Acidic leucine-rich nuclear phosphoprotein 32-related protein 1 (F33H2.3), Caenorhabditis elegans [O62220]

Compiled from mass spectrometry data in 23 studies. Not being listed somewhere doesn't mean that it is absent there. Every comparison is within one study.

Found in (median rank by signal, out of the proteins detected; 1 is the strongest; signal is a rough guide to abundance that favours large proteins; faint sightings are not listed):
  embryo  rank 460 of 1900 (1 study)
  whole organism  rank 900 of 4500 (5 studies, 360 to 1900)
  L4 larva  rank 900 of 3800 (2 studies, 810 to 1000)
  whole body  rank 890 of 3300 (8 studies, middle half 680 to 1800)
  whole worm  rank 780 of 1400 (1 study)
  larva  rank 1200 of 3300 (1 study)
  young adult  rank 1700 of 5200 (2 studies, 1100 to 2400)
  whole animal  rank 1600 of 4300 (3 studies, 1500 to 1900)
  dauer larva  rank 1700 of 3100 (1 study)

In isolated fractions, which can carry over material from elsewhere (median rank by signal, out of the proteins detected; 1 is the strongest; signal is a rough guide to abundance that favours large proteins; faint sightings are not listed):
  whole-animal lysate, soluble fraction  rank 370 of 4000 (1 study)

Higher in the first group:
  L3 larvae (exiting dauer) vs dauer larvae, in whole daf-2(e1370) mutant Caenorhabditis elegans larvae: 2.7-fold (n=3)
  ufd-3 mutant vs wild type, in whole Caenorhabditis elegans worms: 1.6-fold (n=3)
  added Sip1 vs no added chaperone, in soluble fraction of lysate from non-synchronized hsp-17 deletion Caenorhabditis elegans heated at 37 °C: 1.6-fold (n=4)
  adult day 12 vs adult day 2, both control RNAi, in whole adult Caenorhabditis elegans worms fed E. coli HT115: 2.3-fold (n=5)
  D76N β2-microglobulin expression vs control strain, in whole day-5 adult Caenorhabditis elegans (smg-1 background strain PD8120) grown at 25°C: 4.6-fold (n=3)

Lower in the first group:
  added Sip1 vs no added chaperone, in insoluble fraction of lysate from non-synchronized hsp-17 deletion Caenorhabditis elegans heated at 37 °C: 42-fold (n=4)
  tif-1A RNAi vs control RNAi at adult day 12, in whole adult Caenorhabditis elegans worms fed E. coli HT115: 1.8-fold (n=5)